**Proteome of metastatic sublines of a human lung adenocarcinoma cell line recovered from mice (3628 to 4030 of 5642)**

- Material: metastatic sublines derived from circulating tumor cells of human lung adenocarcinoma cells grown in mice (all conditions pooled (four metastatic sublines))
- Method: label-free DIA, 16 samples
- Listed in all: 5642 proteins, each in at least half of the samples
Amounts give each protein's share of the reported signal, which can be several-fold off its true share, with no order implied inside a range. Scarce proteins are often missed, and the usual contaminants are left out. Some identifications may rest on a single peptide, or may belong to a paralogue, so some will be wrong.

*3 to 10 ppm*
gene	description
A1BG	Alpha-1B-glycoprotein
AAGAB	Alpha- and gamma-adaptin-binding protein p34
ABCG2	Broad substrate specificity ATP-binding cassette transporter ABCG2
ABHD5	1-acylglycerol-3-phosphate O-acyltransferase ABHD5
ABI2	Abl interactor 2
ABRAXAS1	BRCA1-A complex subunit Abraxas 1
ACACB	Acetyl-CoA carboxylase 2
ADI1	Acireductone dioxygenase
AGO1	Protein argonaute-1
AKAP1	A-kinase anchor protein 1, mitochondrial
AKAP10	A-kinase anchor protein 10, mitochondrial
AKT1S1	Proline-rich AKT1 substrate 1
ALDH16A1	Aldehyde dehydrogenase family 16 member A1
ALDH1L2	Mitochondrial 10-formyltetrahydrofolate dehydrogenase
ANAPC16	Anaphase-promoting complex subunit 16
ANKLE2	Ankyrin repeat and LEM domain-containing protein 2
ANKMY2	Ankyrin repeat and MYND domain-containing protein 2
ANKRD22	Ankyrin repeat domain-containing protein 22
ANKRD52	Serine/threonine-protein phosphatase 6 regulatory ankyrin repeat subunit C
APIP	Methylthioribulose-1-phosphate dehydratase
APLP2	Amyloid beta precursor like protein 2
APOBEC3C	DNA dC->dU-editing enzyme APOBEC-3C
APP	Amyloid-beta precursor protein
ARFGEF2	Brefeldin A-inhibited guanine nucleotide-exchange protein 2
ARHGAP21	Rho GTPase-activating protein 21
ARHGAP26	Rho GTPase-activating protein 26
ARHGEF16	Rho guanine nucleotide exchange factor 16
ARID4A	AT-rich interactive domain-containing protein 4A
ARL1	ADP-ribosylation factor-like protein 1
ARSB	Arylsulfatase B
ASDURF	ASNSD1 upstream open reading frame protein
ASPSCR1	Tether containing UBX domain for GLUT4
ASXL2	Putative Polycomb group protein ASXL2
ATF1	Cyclic AMP-dependent transcription factor ATF-1
ATG9A	Autophagy-related protein 9A
ATIC	Bifunctional purine biosynthesis protein ATIC
ATOX1	Copper transport protein ATOX1
ATP1B3	Sodium/potassium-transporting ATPase subunit beta-3
ATP5F1C	ATP synthase F(1) complex subunit gamma, mitochondrial
ATP6V0A2	V-type proton ATPase 116 kDa subunit a 2
ATPAF1	ATP synthase mitochondrial F1 complex assembly factor 1
ATXN1L	Ataxin-1-like
AUP1	Lipid droplet-regulating VLDL assembly factor AUP1
AVEN	Cell death regulator Aven
BAP1	Ubiquitin carboxyl-terminal hydrolase BAP1
BARD1	BRCA1-associated RING domain protein 1
BCAP29	B-cell receptor-associated protein 29
BCAR3	Breast cancer anti-estrogen resistance protein 3
BCL9	B-cell CLL/lymphoma 9 protein
BCL9L	B-cell CLL/lymphoma 9-like protein
BICC1	Protein bicaudal C homolog 1
BLOC1S1	Biogenesis of lysosome-related organelles complex 1 subunit 1
BMP2K	BMP-2-inducible protein kinase
C1orf198	Uncharacterized protein C1orf198
CARD19	Caspase recruitment domain-containing protein 19
CASKIN2	Caskin-2
CASP6	Caspase-6
CAV2	Caveolin-2
CAVIN2	Caveolae-associated protein 2
CCDC47	PAT complex subunit CCDC47
CCDC71	Coiled-coil domain-containing protein 71
CCDC90B	Coiled-coil domain-containing protein 90B, mitochondrial
CCNB1	G2/mitotic-specific cyclin-B1
CD81	CD81 antigen
CDC34	Ubiquitin-conjugating enzyme E2 R1
CDC42BPA	Serine/threonine-protein kinase MRCK alpha
CDK17	Cyclin-dependent kinase 17
CENPH	Centromere protein H
CENPX	Centromere protein X
CEP170B	Centrosomal protein of 170 kDa protein B
CEP97	Centrosomal protein of 97 kDa
CFDP1	Craniofacial development protein 1
CHD1L	Chromodomain-helicase-DNA-binding protein 1-like
CHMP6	Charged multivesicular body protein 6
CIP2A	Protein CIP2A
CLASRP	CLK4-associating serine/arginine rich protein
CLCN7	H(+)/Cl(-) exchange transporter 7
CLN6	Ceroid-lipofuscinosis neuronal protein 6
CLTCL1	Clathrin heavy chain 2
CNIH4	Protein cornichon homolog 4
CNOT10	CCR4-NOT transcription complex subunit 10
COA1	Cytochrome c oxidase assembly factor 1 homolog
COPG2	Coatomer subunit gamma-2
COPRS	Coordinator of PRMT5 and differentiation stimulator
COQ3	Ubiquinone biosynthesis O-methyltransferase, mitochondrial
COX15	Heme A synthase COX15
CPQ	Carboxypeptidase Q
CPT1A	Carnitine O-palmitoyltransferase 1, liver isoform
CRK	Adapter molecule crk
CTPS2	CTP synthase 2
CWF19L2	CWF19-like protein 2
CYBC1	Cytochrome b-245 chaperone 1
D2HGDH	D-2-hydroxyglutarate dehydrogenase, mitochondrial
DCTN6	Dynactin subunit 6
DDX47	Probable ATP-dependent RNA helicase DDX47
DEF6	Differentially expressed in FDCP 6 homolog
DENND4C	DENN domain-containing protein 4C
DESI1	Desumoylating isopeptidase 1
DGCR8	Microprocessor complex subunit DGCR8
DHX57	Putative ATP-dependent RNA helicase DHX57
DIP2B	Disco-interacting protein 2 homolog B
DNAJA3	DnaJ homolog subfamily A member 3, mitochondrial
DNMT1	DNA (cytosine-5)-methyltransferase 1
DPYS	Dihydropyrimidinase
DUSP3	Dual specificity protein phosphatase 3
ECPAS	Proteasome adapter and scaffold protein ECM29
EIF2B3	Translation initiation factor eIF2B subunit gamma
EIF4EBP1	Eukaryotic translation initiation factor 4E-binding protein 1
ELP3	Elongator complex protein 3
EMC3	ER membrane protein complex subunit 3
ENPP4	Bis(5'-adenosyl)-triphosphatase ENPP4
ERCC6	Chimeric ERCC6-PGBD3 protein
ETV3	ETS translocation variant 3
EXOC6	Exocyst complex component 6
EXPH5	Exophilin-5
F8A1	40-kDa huntingtin-associated protein
FADS1	Acyl-CoA (8-3)-desaturase
FAM107B	Protein FAM107B
FAM111A	Serine protease FAM111A
FAM168A	Protein FAM168A
FAM20B	Glycosaminoglycan xylosylkinase
FANCI	Fanconi anemia group I protein
FARS2	Phenylalanine--tRNA ligase, mitochondrial
FBRS	Probable fibrosin-1
FBXO11	F-box only protein 11
FDFT1	Squalene synthase
FGFR2	Fibroblast growth factor receptor 2
FHL3	Four and a half LIM domains protein 3
FIP1L1	Pre-mRNA 3'-end-processing factor FIP1
FN3K	Fructosamine-3-kinase
FNBP1	Formin-binding protein 1
FNBP1L	Formin-binding protein 1-like
FUCA2	Plasma alpha-L-fucosidase
G3BP2	Ras GTPase-activating protein-binding protein 2
GAS2	Growth arrest-specific protein 2
GDE1	Glycerophosphodiester phosphodiesterase 1
GEMIN7	Gem-associated protein 7
GGPS1	Geranylgeranyl pyrophosphate synthase
GIGYF2	GRB10-interacting GYF protein 2
GIPC1	PDZ domain-containing protein GIPC1
GLDC	Glycine dehydrogenase (decarboxylating), mitochondrial
GLS	Glutaminase kidney isoform, mitochondrial
GM2A	Ganglioside GM2 activator
GPAT4	Glycerol-3-phosphate acyltransferase 4
GPATCH11	G patch domain-containing protein 11
GPC1	Glypican-1
GSDME	Gasdermin-E
GSE1	Genetic suppressor element 1
GTPBP6	Putative GTP-binding protein 6
HAUS4	HAUS augmin-like complex subunit 4
HAUS8	HAUS augmin-like complex subunit 8
HDAC6	Protein deacetylase HDAC6
IBTK	Inhibitor of Bruton tyrosine kinase
ID1	DNA-binding protein inhibitor ID-1
IDI1	Isopentenyl-diphosphate Delta-isomerase 1
IFI16	Gamma-interferon-inducible protein 16
IFI30	Gamma-interferon-inducible lysosomal thiol reductase
IFRD2	Interferon-related developmental regulator 2
INO80	Chromatin-remodeling ATPase INO80
IRAK1	Interleukin-1 receptor-associated kinase 1
ISG20	Interferon-stimulated gene 20 kDa protein
IST1	IST1 homolog
IVD	Isovaleryl-CoA dehydrogenase, mitochondrial
JRKL	Jerky protein homolog-like
JUND	Transcription factor JunD
KANSL1	KAT8 regulatory NSL complex subunit 1
KCTD12	BTB/POZ domain-containing protein KCTD12
KIAA0319L	Dyslexia-associated protein KIAA0319-like protein
KIF15	Kinesin-like protein KIF15
KLF4	Krueppel-like factor 4
KLK6	Kallikrein-6
KMT2D	Histone-lysine N-methyltransferase 2D
KTI12	Protein KTI12 homolog
L3MBTL3	Lethal(3)malignant brain tumor-like protein 3
LANCL2	LanC-like protein 2
LCMT1	Leucine carboxyl methyltransferase 1
LCN2	Neutrophil gelatinase-associated lipocalin
LENG9	Leukocyte receptor cluster member 9
LEO1	RNA polymerase-associated protein LEO1
LGR4	Leucine-rich repeat-containing G-protein coupled receptor 4
LRR1	Leucine-rich repeat protein 1
LRRC1	Leucine-rich repeat-containing protein 1
LRSAM1	E3 ubiquitin-protein ligase LRSAM1
LSM1	U6 snRNA-associated Sm-like protein LSm1
LSM14B	Protein LSM14 homolog B
MAF1	Repressor of RNA polymerase III transcription MAF1 homolog
MAP3K20	Mitogen-activated protein kinase kinase kinase 20
MAPKAPK3	MAP kinase-activated protein kinase 3
MCM10	Protein MCM10 homolog
MCU	Calcium uniporter protein, mitochondrial
MCUR1	Mitochondrial calcium uniporter regulator 1
ME3	NADP-dependent malic enzyme, mitochondrial
MED25	Mediator of RNA polymerase II transcription subunit 25
MET	Hepatocyte growth factor receptor
METTL9	Protein-L-histidine N-pros-methyltransferase
MFF	Mitochondrial fission factor
MIEF1	Mitochondrial ribosome and complex I assembly factor AltMIEF1
MKLN1	Muskelin
MND1	Meiotic nuclear division protein 1 homolog
MOB4	MOB-like protein phocein
MOGS	Mannosyl-oligosaccharide glucosidase
MORC2	ATPase MORC2
MOV10	Helicase MOV-10
MPP1	55 kDa erythrocyte membrane protein
MPST	3-mercaptopyruvate sulfurtransferase
MRPS18C	Small ribosomal subunit protein bS18m
MRPS25	Small ribosomal subunit protein mS25
MT1X	Metallothionein-1X
MTARC2	Mitochondrial amidoxime reducing component 2
MTMR1	Phosphatidylinositol-3-phosphate phosphatase MTMR1
MUS81	Structure-specific endonuclease subunit MUS81
MVB12A	Multivesicular body subunit 12A
MYO1C	Unconventional myosin-Ic
NAB2	NGFI-A-binding protein 2
NDUFA10	NADH dehydrogenase [ubiquinone] 1 alpha subcomplex subunit 10, mitochondrial
NDUFAF8	NADH dehydrogenase [ubiquinone] 1 alpha subcomplex assembly factor 8
NDUFB4	NADH dehydrogenase [ubiquinone] 1 beta subcomplex subunit 4
NEK7	Serine/threonine-protein kinase Nek7
NEMP1	Nuclear envelope integral membrane protein 1
NFAT5	Nuclear factor of activated T-cells 5
NFYA	Nuclear transcription factor Y subunit alpha
NFYB	Nuclear transcription factor Y subunit beta
NME6	Nucleoside diphosphate kinase 6
NMRAL1	NmrA-like family domain-containing protein 1
NOMO1	BOS complex subunit NOMO1
NRP2	Neuropilin-2
NUBPL	Iron-sulfur cluster transfer protein NUBPL
NUDT6	Nucleoside diphosphate-linked moiety X motif 6
OGFOD3	2-oxoglutarate and iron-dependent oxygenase domain-containing protein 3
OR5AC2	Olfactory receptor 5AC2
OTUD7B	OTU domain-containing protein 7B
OTULIN	Ubiquitin thioesterase otulin
OXLD1	Oxidoreductase-like domain-containing protein 1
OXNAD1	Oxidoreductase NAD-binding domain-containing protein 1
PAAF1	Proteasomal ATPase-associated factor 1
PCBD2	Pterin-4-alpha-carbinolamine dehydratase 2
PCED1B	PC-esterase domain-containing protein 1B
PCYOX1L	Prenylcysteine oxidase 1-like
PDHB	Pyruvate dehydrogenase E1 component subunit beta, mitochondrial
PDZD11	PDZ domain-containing protein 11
PEA15	Astrocytic phosphoprotein PEA-15
PEAK1	Inactive tyrosine-protein kinase PEAK1
PHC2	Polyhomeotic-like protein 2
PHF1	PHD finger protein 1
PHLDA1	Pleckstrin homology-like domain family A member 1
PHPT1	14 kDa phosphohistidine phosphatase
PI4K2B	Phosphatidylinositol 4-kinase type 2-beta
PI4KA	Phosphatidylinositol 4-kinase alpha
PIEZO1	Piezo-type mechanosensitive ion channel component 1
PIGK	GPI-anchor transamidase
PIK3C2A	Phosphatidylinositol 4-phosphate 3-kinase C2 domain-containing subunit alpha
PLAUR	Urokinase plasminogen activator surface receptor
PLCB3	1-phosphatidylinositol 4,5-bisphosphate phosphodiesterase beta-3
POGLUT3	Protein O-glucosyltransferase 3
POP4	Ribonuclease P protein subunit p29
PPIG	Peptidyl-prolyl cis-trans isomerase G
PPIL2	RING-type E3 ubiquitin-protein ligase PPIL2
PPP1R15A	Protein phosphatase 1 regulatory subunit 15A
PPP2CB	Serine/threonine-protein phosphatase 2A catalytic subunit beta isoform
PPP2R5E	Serine/threonine-protein phosphatase 2A 56 kDa regulatory subunit epsilon isoform
PRDM10	PR domain zinc finger protein 10
PRKACA	cAMP-dependent protein kinase catalytic subunit alpha
PRMT3	Protein arginine N-methyltransferase 3
PRRC2B	Protein PRRC2B
PRXL2A	Peroxiredoxin-like 2A
PSMC3IP	Homologous-pairing protein 2 homolog
PSMD1	26S proteasome non-ATPase regulatory subunit 1
PSMG4	Proteasome assembly chaperone 4
PTBP2	Polypyrimidine tract-binding protein 2
PTK2	Focal adhesion kinase 1
PTTG1IP	Pituitary tumor-transforming gene 1 protein-interacting protein
QRSL1	Glutamyl-tRNA(Gln) amidotransferase subunit A, mitochondrial
RAB3GAP1	Rab3 GTPase-activating protein catalytic subunit
RABGEF1	Rab5 GDP/GTP exchange factor
RAD51AP1	RAD51-associated protein 1
RAD51C	DNA repair protein RAD51 homolog 3
RAP1A	Ras-related protein Rap-1A
RBIS	Ribosomal biogenesis factor
RBM23	Probable RNA-binding protein 23
RFFL	E3 ubiquitin-protein ligase rififylin
RHBDD2	Rhomboid domain-containing protein 2
RHBDF2	Inactive rhomboid protein 2
RHPN2	Rhophilin-2
RMDN1	Regulator of microtubule dynamics protein 1
RNASEH2B	Ribonuclease H2 subunit B
ROCK1	Rho-associated protein kinase 1
RPP21	Ribonuclease P protein subunit p21
RPS6KB2	Ribosomal protein S6 kinase beta-2
RPUSD4	Pseudouridylate synthase RPUSD4, mitochondrial
RUSC1	AP-4 complex accessory subunit RUSC1
RXRA	Retinoic acid receptor RXR-alpha
S100A14	Protein S100-A14
S100A2	Protein S100-A2
SCARB2	Lysosome membrane protein 2
SCML2	Sex comb on midleg-like protein 2
SCN4B	Sodium channel regulatory subunit beta-4
SCRN2	Secernin-2
SCYL2	SCY1-like protein 2
SELENOK	Selenoprotein K
SEMA3A	Semaphorin-3A
SEMA4C	Semaphorin-4C
SEPHS2	Selenide, water dikinase 2
SETD2	Histone-lysine N-methyltransferase SETD2
SGCD	Delta-sarcoglycan
SHB	SH2 domain-containing adapter protein B
SHKBP1	SH3KBP1-binding protein 1
SHROOM3	Protein Shroom3
SIGMAR1	Sigma non-opioid intracellular receptor 1
SLC12A9	Solute carrier family 12 member 9
SLC23A2	Solute carrier family 23 member 2
SLC25A13	Electrogenic aspartate/glutamate antiporter SLC25A13, mitochondrial
SLC25A4	ADP/ATP translocase 1
SLC29A1	Equilibrative nucleoside transporter 1
SLC37A4	Glucose-6-phosphate exchanger SLC37A4
SLC39A11	Zinc transporter ZIP11
SLC39A14	Metal cation symporter ZIP14
SLC39A4	Zinc transporter ZIP4
SLC4A2	Anion exchange protein 2
SLC52A2	Solute carrier family 52, riboflavin transporter, member 2
SMARCD1	SWI/SNF-related matrix-associated actin-dependent regulator of chromatin subfamily D member 1
SMCHD1	Structural maintenance of chromosomes flexible hinge domain-containing protein 1
SMG8	Nonsense-mediated mRNA decay factor SMG8
SMPD1	Sphingomyelin phosphodiesterase
SNX17	Sorting nexin-17
SORT1	Sortilin
SPG7	Mitochondrial inner membrane m-AAA protease component paraplegin
SPRYD7	SPRY domain-containing protein 7
SRGAP2	SLIT-ROBO Rho GTPase-activating protein 2
SRP54	Signal recognition particle subunit SRP54
SRSF8	Serine/arginine-rich splicing factor 8
SSNA1	Microtubule nucleation factor SSNA1
STAT1	Signal transducer and activator of transcription 1-alpha/beta
STRA6	Receptor for retinol uptake STRA6
SUMO2	Small ubiquitin-related modifier 2
SUPT20H	Transcription factor SPT20 homolog
SUV39H2	Histone-lysine N-methyltransferase SUV39H2
SVIP	Small VCP/p97-interacting protein
SYT1	Synaptotagmin-1
TAF1	Transcription initiation factor TFIID subunit 1
TAF9B	Transcription initiation factor TFIID subunit 9B
TAP2	Antigen peptide transporter 2
TATDN1	Deoxyribonuclease TATDN1
TBC1D10A	TBC1 domain family member 10A
TBC1D15	TBC1 domain family member 15
TBC1D9B	TBC1 domain family member 9B
TBK1	Serine/threonine-protein kinase TBK1
TCAF1	TRPM8 channel-associated factor 1
TCEAL1	Transcription elongation factor A protein-like 1
TEKT5	Tektin-5
TGFB2	Transforming growth factor beta-2 proprotein
TIGD2	Tigger transposable element-derived protein 2
TIMM17B	Mitochondrial import inner membrane translocase subunit Tim17-B
TJP1	Tight junction protein 1
TLN1	Talin-1
TMED8	Protein TMED8
TMEM106B	Transmembrane protein 106B
TMEM120A	Transmembrane protein 120A
TMEM160	Transmembrane protein 160
TMEM223	Transmembrane protein 223
TMEM97	Sigma intracellular receptor 2
TMUB1	Transmembrane and ubiquitin-like domain-containing protein 1
TMX3	Protein disulfide-isomerase TMX3
TMX4	Thioredoxin-related transmembrane protein 4
TOM1L2	TOM1-like protein 2
TP53RK	EKC/KEOPS complex subunit TP53RK
TPCN1	Two pore channel protein 1
TRAFD1	TRAF-type zinc finger domain-containing protein 1
TRAPPC6B	Trafficking protein particle complex subunit 6B
TREX1	Three-prime repair exonuclease 1
TRIM26	Tripartite motif-containing protein 26
TRIM4	E3 ubiquitin-protein ligase TRIM4
TRIT1	tRNA dimethylallyltransferase
TSC22D1	TSC22 domain family protein 1
TTC38	Tetratricopeptide repeat protein 38
TTI1	TELO2-interacting protein 1 homolog
TXNDC15	Thioredoxin domain-containing protein 15
UBE2H	Ubiquitin-conjugating enzyme E2 H
UBL7	Ubiquitin-like protein 7
UGT8	2-hydroxyacylsphingosine 1-beta-galactosyltransferase
UNC45A	Protein unc-45 homolog A
USP1	Ubiquitin carboxyl-terminal hydrolase 1
USP11	Ubiquitin carboxyl-terminal hydrolase 11
UTP11	Probable U3 small nucleolar RNA-associated protein 11
VAC14	Protein VAC14 homolog
VARS2	Valine--tRNA ligase, mitochondrial
VDAC3	Non-selective voltage-gated ion channel VDAC3
VPS26B	Vacuolar protein sorting-associated protein 26B
VPS52	Vacuolar protein sorting-associated protein 52 homolog
VRK3	Serine/threonine-protein kinase VRK3
VTI1B	Vesicle transport through interaction with t-SNAREs homolog 1B
WARS1	Tryptophan--tRNA ligase, cytoplasmic
WARS2	Tryptophan--tRNA ligase, mitochondrial
WBP4	WW domain-binding protein 4
WFS1	Wolframin
WIPI2	WD repeat domain phosphoinositide-interacting protein 2
WNK1	Serine/threonine-protein kinase WNK1
XRN1	5'-3' exoribonuclease 1
XYLT2	Xylosyltransferase 2
YPEL5	Protein yippee-like 5
ZFAND3	AN1-type zinc finger protein 3
ZFY/ZFX	Zinc finger Y-chromosomal protein
ZMIZ1	Zinc finger MIZ domain-containing protein 1
ZNF800	Zinc finger protein 800